== Drosophila melanogaster Cyt-b5-r Cytochrome b5-related protein ==

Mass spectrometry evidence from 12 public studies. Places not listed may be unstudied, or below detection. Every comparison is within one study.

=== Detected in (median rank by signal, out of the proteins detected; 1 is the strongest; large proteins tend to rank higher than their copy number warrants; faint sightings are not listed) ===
* female reproductive tract | #410 of 1700 (1 study)
* head | #770 of 4600 (4 studies, 420 to 960)
* flight muscle | #560 of 2200 (1 study)
* whole body | #990 of 4900 (2 studies, 830 to 1200)
* midgut | #740 of 2400 (1 study)
* larva | #1200 of 5100 (2 studies, 1100 to 1300)
* prepupa | #2200 of 6900 (1 study)

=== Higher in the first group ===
* P. entomophila infection (16 h) vs uninfected — dissected guts of adult male Drosophila melanogaster — 1.7-fold (n=5)
* heterozygous atg2 mutation vs mtDNA mutator alone — whole third instar Drosophila melanogaster larvae — 2-fold (n=4)
* heterozygous dilp1 mutation vs mtDNA mutator alone — whole third instar Drosophila melanogaster larvae — 2.4-fold (n=4)
* heterozygous tim14 mutation vs mtDNA mutator alone — whole third instar Drosophila melanogaster larvae — 2.2-fold (n=4)

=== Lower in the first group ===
* POLγ exonuclease-deficient mtDNA mutator vs tamas wild-type control — whole third instar Drosophila melanogaster larvae — 1.6-fold (n=4)

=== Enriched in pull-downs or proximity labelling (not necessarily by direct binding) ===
* ER BirA*G3-ER vs cytosolic V5-TurboID labeling — NeutrAvidin pull-downs of biotinylated proteins from fat body of Drosophila melanogaster larvae 6 h after wing imaginal disc ablation — 2.4-fold (n=3)
* ER BirA*G3-ER vs cytosolic V5-TurboID labeling — NeutrAvidin pull-downs of biotinylated proteins from fat body of Drosophila melanogaster larvae 0 h after wing imaginal disc ablation — 2.9-fold (n=3)